Exosome complex component 10 (Exosc10) in Rattus norvegicus

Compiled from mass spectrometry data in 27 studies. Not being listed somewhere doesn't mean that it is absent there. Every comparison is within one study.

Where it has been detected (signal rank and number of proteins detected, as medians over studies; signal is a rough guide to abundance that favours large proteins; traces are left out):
- R28 cells	#500 of 4200 (1 study)
- heart primordium	#1100 of 7200 (1 study)
- primitive heart tube	#1400 of 7100 (1 study)
- bone marrow mesenchymal stromal cells	#1800 of 7300 (1 study)
- INS-1 cells	#1600 of 5000 (1 study)
- ovary	#1200 of 2400 (1 study)
- INS-1 832/13 cells	#1400 of 3200 (1 study)
- neurointermediate lobe of pituitary	#2400 of 7400 (2 studies, 2100 to 2700)
- cardiomyocytes	#2100 of 5500 (1 study)
- cultured neuronal cells	#2400 of 6300 (1 study)
- thymus	#2000 of 3800 (1 study)
- heart	#2700 of 6700 (1 study)
- NR8383 cells	#2700 of 6000 (1 study)
- lung	#3200 of 7600 (2 studies, 2800 to 3500)
- PC12 cells	#2400 of 3900 (1 study)
- oligodendrocyte precursor cells	#2400 of 3400 (1 study)
- astrocytes	#2500 of 3700 (1 study)
- spermatids	#2700 of 4200 (1 study)
- prostate	#2600 of 3900 (1 study)
- Sertoli cells	#2800 of 4400 (1 study)
- spermatocytes	#2800 of 4300 (1 study)
- atrial cardiomyocytes	#2800 of 4400 (1 study)
- INS-1E cells	#4500 of 10000 (1 study)
- kidney	#3900 of 7300 (3 studies, 3300 to 4700)
- frontal cortex	#3900 of 6700 (1 study)
- spinal cord	#3700 of 6000 (2 studies, 2800 to 4600)
- testis	#3700 of 5600 (1 study)

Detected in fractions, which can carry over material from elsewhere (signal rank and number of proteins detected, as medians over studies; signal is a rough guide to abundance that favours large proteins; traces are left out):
- INS-1E cells, nucleus	#1400 of 9300 (1 study)

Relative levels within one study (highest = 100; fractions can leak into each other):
- fractions of INS-1E cells: nucleus 100, membranes 17, whole 12, cytoplasm 4

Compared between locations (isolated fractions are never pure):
- Rattus norvegicus INS-1E cells; cytoplasm vs total lysate: 3.6× lower (n=3)
- Rattus norvegicus INS-1E cells; nucleus vs total lysate: 7.6× higher (n=3)